## Importin subunit alpha-1a (Os01g0253300) in Oryza sativa

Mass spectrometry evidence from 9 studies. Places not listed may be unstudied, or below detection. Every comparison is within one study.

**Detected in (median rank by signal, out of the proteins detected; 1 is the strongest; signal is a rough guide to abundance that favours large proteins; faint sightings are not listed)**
- cultured cells; no. 270 of 1900 (1 study)
- anther; no. 400 of 1700 (1 study)
- leaf; no. 980 of 6200 (5 studies, 460 to 1600)
- shoot (Oryza sativa with Rhizoctonia solani); no. 910 of 4300 (1 study)
- shoot; no. 940 of 4300 (1 study)
- seedling; no. 1100 of 4200 (1 study)
- leaf (Oryza sativa with Magnaporthe oryzae); no. 880 of 2300 (1 study)
- seed; no. 1700 of 6000 (1 study)

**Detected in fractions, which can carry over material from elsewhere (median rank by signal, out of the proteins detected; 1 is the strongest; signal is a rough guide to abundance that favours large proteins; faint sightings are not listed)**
- shoot, extracellular vesicles; no. 790 of 3900 (1 study)
- shoot, extracellular vesicles (Oryza sativa with Rhizoctonia solani); no. 860 of 3300 (1 study)

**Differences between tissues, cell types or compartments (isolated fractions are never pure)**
- seed vs leaf [Oryza sativa]: 1.6-fold lower (n=3)